**Haloferax volcanii 30S ribosomal protein S5 (rps5) [HVO_2544]**

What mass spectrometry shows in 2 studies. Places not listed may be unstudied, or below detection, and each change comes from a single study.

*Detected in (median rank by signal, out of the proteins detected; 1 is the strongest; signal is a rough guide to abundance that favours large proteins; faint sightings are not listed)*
• cultured cells  rank 53 of 2200 (1 study)

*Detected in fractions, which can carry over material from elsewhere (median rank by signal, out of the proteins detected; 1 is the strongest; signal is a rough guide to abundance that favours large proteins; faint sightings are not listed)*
• cultured cells, membranes  rank 33 of 2200 (1 study)
• cultured cells, soluble fraction  rank 90 of 2200 (1 study)